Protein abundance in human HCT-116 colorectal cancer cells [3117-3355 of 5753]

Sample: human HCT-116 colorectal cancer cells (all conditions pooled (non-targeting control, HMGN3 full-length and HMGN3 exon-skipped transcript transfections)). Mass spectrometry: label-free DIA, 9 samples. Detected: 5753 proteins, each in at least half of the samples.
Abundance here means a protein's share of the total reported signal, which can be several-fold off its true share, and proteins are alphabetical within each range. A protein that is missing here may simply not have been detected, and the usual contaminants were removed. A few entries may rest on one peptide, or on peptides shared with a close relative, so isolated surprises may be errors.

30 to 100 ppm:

| Symbol | Description |
| --- | --- |
| ABCC1 | Multidrug resistance-associated protein 1 |
| ACADS | Short-chain specific acyl-CoA dehydrogenase, mitochondrial |
| ACSS2 | Acetyl-coenzyme A synthetase, cytoplasmic |
| ADD1 | Alpha-adducin |
| ADGRE5 | Adhesion G protein-coupled receptor E5 |
| ADO | 2-aminoethanethiol dioxygenase |
| AFDN | Afadin |
| AIFM2 | Ferroptosis suppressor protein 1 |
| ANKMY2 | Ankyrin repeat and MYND domain-containing protein 2 |
| AP3M1 | AP-3 complex subunit mu-1 |
| APIP | Methylthioribulose-1-phosphate dehydratase |
| ARFIP2 | Arfaptin-2 |
| ARMC1 | Armadillo repeat-containing protein 1 |
| ATG7 | Ubiquitin-like modifier-activating enzyme ATG7 |
| ATP6V1D | V-type proton ATPase subunit D |
| BAG4 | BAG family molecular chaperone regulator 4 |
| BOLA1 | BolA-like protein 1 |
| BPNT2 | Golgi-resident adenosine 3',5'-bisphosphate 3'-phosphatase |
| BPTF | Nucleosome-remodeling factor subunit BPTF |
| BRAT1 | Integrator complex assembly factor BRAT1 |
| BRCC3 | Lys-63-specific deubiquitinase BRCC36 |
| BRD1 | Bromodomain-containing protein 1 |
| C1orf122 | Uncharacterized protein C1orf122 |
| C1orf174 | UPF0688 protein C1orf174 |
| CARS2 | Probable cysteine--tRNA ligase, mitochondrial |
| CASP8 | Caspase-8 |
| CBL | E3 ubiquitin-protein ligase CBL |
| CCDC43 | Coiled-coil domain-containing protein 43 |
| CCDC9 | Coiled-coil domain-containing protein 9 |
| CCNB1 | G2/mitotic-specific cyclin-B1 |
| CD276 | CD276 antigen |
| CD63 | CD63 antigen |
| CDCA8 | Borealin |
| CDK4 | Cyclin-dependent kinase 4 |
| CDK7 | Cyclin-dependent kinase 7 |
| CENPC | Centromere protein C |
| CETN2 | Centrin-2 |
| CHCHD4 | Mitochondrial intermembrane space import and assembly protein 40 |
| CIAO2A | Cytosolic iron-sulfur assembly component 2A |
| CIAO3 | Cytosolic iron-sulfur assembly component 3 |
| CLIC3 | Chloride intracellular channel protein 3 |
| CLIP1 | CAP-Gly domain-containing linker protein 1 |
| COG4 | Conserved oligomeric Golgi complex subunit 4 |
| COMT | Catechol O-methyltransferase |
| COX16 | Cytochrome c oxidase assembly protein COX16 homolog, mitochondrial |
| CPNE7 | Copine-7 |
| CRELD2 | Protein disulfide isomerase CRELD2 |
| CUEDC2 | CUE domain-containing protein 2 |
| CUL2 | Cullin-2 |
| CWC27 | Spliceosome-associated protein CWC27 homolog |
| CZIB | CXXC motif containing zinc binding protein |
| DAGLB | Diacylglycerol lipase-beta |
| DBR1 | Lariat debranching enzyme |
| DCK | Deoxycytidine kinase |
| DHPS | Deoxyhypusine synthase |
| DIS3L2 | DIS3-like exonuclease 2 |
| DMAP1 | DNA methyltransferase 1-associated protein 1 |
| DOCK7 | Dedicator of cytokinesis protein 7 |
| DPCD | Protein DPCD |
| DSCC1 | Sister chromatid cohesion protein DCC1 |
| EED | Polycomb protein EED |
| EHMT2 | Histone-lysine N-methyltransferase EHMT2 |
| EIF1AD | Probable RNA-binding protein EIF1AD |
| EIF4E2 | Eukaryotic translation initiation factor 4E type 2 |
| EIPR1 | EARP and GARP complex-interacting protein 1 |
| ELF1 | ETS-related transcription factor Elf-1 |
| ELOA | Elongin-A |
| ELOVL1 | Very long chain fatty acid elongase 1 |
| ENDOG | Endonuclease G, mitochondrial |
| ERGIC1 | Endoplasmic reticulum-Golgi intermediate compartment protein 1 |
| ERGIC2 | Endoplasmic reticulum-Golgi intermediate compartment protein 2 |
| FAHD1 | Oxaloacetate tautomerase FAHD1, mitochondrial |
| FECH | Ferrochelatase, mitochondrial |
| FMR1 | Fragile X messenger ribonucleoprotein 1 |
| FUCA1 | Tissue alpha-L-fucosidase |
| FYCO1 | FYVE and coiled-coil domain-containing protein 1 |
| GCLC | Glutamate--cysteine ligase catalytic subunit |
| GFER | FAD-linked sulfhydryl oxidase ALR |
| GLA | Alpha-galactosidase A |
| GOLGA5 | Golgin subfamily A member 5 |
| GOLGB1 | Golgin subfamily B member 1 |
| GPALPP1 | GPALPP motifs-containing protein 1 |
| GPHN | Gephyrin |
| GRN | Progranulin |
| GTF2E1 | General transcription factor IIE subunit 1 |
| GULP1 | PTB domain-containing engulfment adapter protein 1 |
| GYS1 | Glycogen [starch] synthase, muscle |
| IBA57 | Iron-sulfur cluster assembly factor IBA57, mitochondrial |
| ID1 | DNA-binding protein inhibitor ID-1 |
| IKBKG | NF-kappa-B essential modulator |
| ING5 | Inhibitor of growth protein 5 |
| INTS1 | Integrator complex subunit 1 |
| INTS11 | Integrator complex subunit 11 |
| INTS4 | Integrator complex subunit 4 |
| INTS5 | Integrator complex subunit 5 |
| INTS8 | Integrator complex subunit 8 |
| IRF2BPL | Probable E3 ubiquitin-protein ligase IRF2BPL |
| IRGQ | Immunity-related GTPase family Q protein |
| JAGN1 | Protein jagunal homolog 1 |
| KIF11 | Kinesin-like protein KIF11 |
| KIF1B | Kinesin-like protein KIF1B |
| LAMB1 | Laminin subunit beta-1 |
| LANCL2 | LanC-like protein 2 |
| LCLAT1 | Lysocardiolipin acyltransferase 1 |
| LIG1 | DNA ligase 1 |
| LIMD1 | LIM domain-containing protein 1 |
| LLGL1 | Lethal(2) giant larvae protein homolog 1 |
| LPCAT3 | Lysophospholipid acyltransferase 5 |
| LRRFIP2 | Leucine-rich repeat flightless-interacting protein 2 |
| LSM3 | U6 snRNA-associated Sm-like protein LSm3 |
| LUZP1 | Leucine zipper protein 1 |
| LYRM2 | LYR motif-containing protein 2 |
| MACROD1 | ADP-ribose glycohydrolase MACROD1 |
| MARCHF5 | E3 ubiquitin-protein ligase MARCHF5 |
| MED1 | Mediator of RNA polymerase II transcription subunit 1 |
| MED13 | Mediator of RNA polymerase II transcription subunit 13 |
| MED14 | Mediator of RNA polymerase II transcription subunit 14 |
| MPRIP | Myosin phosphatase Rho-interacting protein |
| MRPL28 | Large ribosomal subunit protein bL28m |
| MRPL30 | Large ribosomal subunit protein uL30m |
| MST1R | Macrophage-stimulating protein receptor |
| MTA3 | Metastasis-associated protein MTA3 |
| NAA20 | N-alpha-acetyltransferase 20 |
| NAB2 | NGFI-A-binding protein 2 |
| NBDY | Negative regulator of P-body association |
| NDRG3 | Protein NDRG3 |
| NIF3L1 | NIF3-like protein 1 |
| NIPBL | Nipped-B-like protein |
| NMNAT1 | Nicotinamide/nicotinic acid mononucleotide adenylyltransferase 1 |
| NOL3 | Nucleolar protein 3 |
| NOL8 | Nucleolar protein 8 |
| NUP37 | Nucleoporin Nup37 |
| NUP43 | Nucleoporin Nup43 |
| OR52M1 | Olfactory receptor 52M1 |
| OSBPL3 | Oxysterol-binding protein-related protein 3 |
| OSTC | Oligosaccharyltransferase complex subunit OSTC |
| PACS1 | Phosphofurin acidic cluster sorting protein 1 |
| PBDC1 | Protein PBDC1 |
| PDCD2 | Programmed cell death protein 2 |
| PDCD2L | Programmed cell death protein 2-like |
| PHF23 | PHD finger protein 23 |
| PHLDB2 | Pleckstrin homology-like domain family B member 2 |
| PHRF1 | PHD and RING finger domain-containing protein 1 |
| PIGBOS1 | Protein PIGBOS1 |
| PIH1D1 | PIH1 domain-containing protein 1 |
| PLCD3 | 1-phosphatidylinositol 4,5-bisphosphate phosphodiesterase delta-3 |
| PLEKHF2 | Pleckstrin homology domain-containing family F member 2 |
| PLIN2 | Perilipin-2 |
| PLPP2 | Phospholipid phosphatase 2 |
| POGLUT1 | Protein O-glucosyltransferase 1 |
| POLD3 | DNA polymerase delta subunit 3 |
| POLDIP2 | Polymerase delta-interacting protein 2 |
| POLE | DNA polymerase epsilon catalytic subunit A |
| PPFIA1 | Liprin-alpha-1 |
| PPOX | Protoporphyrinogen oxidase |
| PPP1R2 | Protein phosphatase inhibitor 2 |
| PPP4R1 | Serine/threonine-protein phosphatase 4 regulatory subunit 1 |
| PPP4R3A | Serine/threonine-protein phosphatase 4 regulatory subunit 3A |
| PPP6R2 | Serine/threonine-protein phosphatase 6 regulatory subunit 2 |
| PRKAG1 | 5'-AMP-activated protein kinase subunit gamma-1 |
| PRKRA | Interferon-inducible double-stranded RNA-dependent protein kinase activator A |
| PRPF39 | Pre-mRNA-processing factor 39 |
| PUDP | Pseudouridine-5'-phosphatase |
| PWP1 | Periodic tryptophan protein 1 homolog |
| RAP1B | Ras-related protein Rap-1b |
| RHOT2 | Mitochondrial Rho GTPase 2 |
| RNF185 | E3 ubiquitin-protein ligase RNF185 |
| RNF214 | RING finger protein 214 |
| RRP8 | Ribosomal RNA-processing protein 8 |
| RUSF1 | RUS family member 1 |
| SCAF4 | SR-related and CTD-associated factor 4 |
| SCPEP1 | Retinoid-inducible serine carboxypeptidase |
| SDC4 | Syndecan-4 |
| SETD3 | Actin-histidine N-methyltransferase |
| SGPP1 | Sphingosine-1-phosphate phosphatase 1 |
| SH2D4A | SH2 domain-containing protein 4A |
| SH3GLB1 | Endophilin-B1 |
| SLAIN2 | SLAIN motif-containing protein 2 |
| SLC19A1 | Reduced folate transporter |
| SLC25A13 | Electrogenic aspartate/glutamate antiporter SLC25A13, mitochondrial |
| SLC25A15 | Mitochondrial ornithine transporter 1 |
| SLC39A14 | Metal cation symporter ZIP14 |
| SLC39A7 | Zinc transporter SLC39A7 |
| SMAD4 | Mothers against decapentaplegic homolog 4 |
| SMDT1 | Essential MCU regulator, mitochondrial |
| SNAPIN | SNARE-associated protein Snapin |
| SNIP1 | Smad nuclear-interacting protein 1 |
| SOD2 | Superoxide dismutase [Mn], mitochondrial |
| SPIN1 | Spindlin-1 |
| SPRYD7 | SPRY domain-containing protein 7 |
| STAMBP | STAM-binding protein |
| STBD1 | Starch-binding domain-containing protein 1 |
| STX6 | Syntaxin-6 |
| SUGP1 | SURP and G-patch domain-containing protein 1 |
| SURF6 | Surfeit locus protein 6 |
| SZRD1 | SUZ RNA-binding domain-containing |
| TACO1 | Translational activator of cytochrome c oxidase 1 |
| TAF10 | Transcription initiation factor TFIID subunit 10 |
| TAP1 | Antigen peptide transporter 1 |
| TAX1BP3 | Tax1-binding protein 3 |
| TBK1 | Serine/threonine-protein kinase TBK1 |
| TFDP1 | Transcription factor Dp-1 |
| TGOLN2 | Trans-Golgi network integral membrane protein 2 |
| THYN1 | Thymocyte nuclear protein 1 |
| TIMMDC1 | Complex I assembly factor TIMMDC1, mitochondrial |
| TLK2 | Serine/threonine-protein kinase tousled-like 2 |
| TMBIM1 | Protein lifeguard 3 |
| TMEM160 | Transmembrane protein 160 |
| TMEM179B | Transmembrane protein 179B |
| TMEM30A | Cell cycle control protein 50A |
| TMTC3 | Protein O-mannosyl-transferase TMTC3 |
| TMX3 | Protein disulfide-isomerase TMX3 |
| TNFSF9 | Tumor necrosis factor ligand superfamily member 9 |
| TNPO3 | Transportin-3 |
| TOE1 | Target of EGR1 protein 1 |
| TRIM33 | E3 ubiquitin-protein ligase TRIM33 |
| TRIP11 | Thyroid receptor-interacting protein 11 |
| TRMT2A | tRNA (uracil-5-)-methyltransferase homolog A |
| TRMT5 | tRNA (guanine(37)-N(1))-methyltransferase |
| TRRAP | Transformation/transcription domain-associated protein |
| TUBB3 | Tubulin beta-3 chain |
| UACA | Uveal autoantigen with coiled-coil domains and ankyrin repeats |
| URB2 | Unhealthy ribosome biogenesis protein 2 homolog |
| UROD | Uroporphyrinogen decarboxylase |
| USP48 | Ubiquitin carboxyl-terminal hydrolase 48 |
| VMP1 | Vacuole membrane protein 1 |
| VPS45 | Vacuolar protein sorting-associated protein 45 |
| VWA8 | von Willebrand factor A domain-containing protein 8 |
| WASL | Actin nucleation-promoting factor WASL |
| WDR70 | WD repeat-containing protein 70 |
| WIZ | Protein Wiz |
| XPO4 | Exportin-4 |
| XPOT | Exportin-T |
| XRN1 | 5'-3' exoribonuclease 1 |
| ZC3H7B | Zinc finger CCCH domain-containing protein 7B |
| ZFPL1 | Zinc finger protein-like 1 |
| ZNF132 | Zinc finger protein 132 |
| ZNF280C | Zinc finger protein 280C |
| ZWINT | Outer kinetochore KNL1 complex subunit ZWINT |